arp2 (Actin-related protein 2) in Schizosaccharomyces pombe

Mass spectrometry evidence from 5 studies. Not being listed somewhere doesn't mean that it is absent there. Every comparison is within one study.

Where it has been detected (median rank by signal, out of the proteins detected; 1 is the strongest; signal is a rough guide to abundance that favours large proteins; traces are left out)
  cultured cells; #570 of 2400 (3 studies, 420 to 600)

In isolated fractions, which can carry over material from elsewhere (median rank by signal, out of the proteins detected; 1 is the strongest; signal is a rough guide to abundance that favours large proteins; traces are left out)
  cultured cells, culture medium; #190 of 2800 (1 study)

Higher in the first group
  phosphate-free medium for 8 h vs before starvation — Schizosaccharomyces pombe whole-cell lysates — 1.6×
  phosphate-free medium for 12 h vs before starvation — Schizosaccharomyces pombe whole-cell lysates — 1.7×
  phosphate-free medium for 24 h vs before starvation — Schizosaccharomyces pombe whole-cell lysates — 2×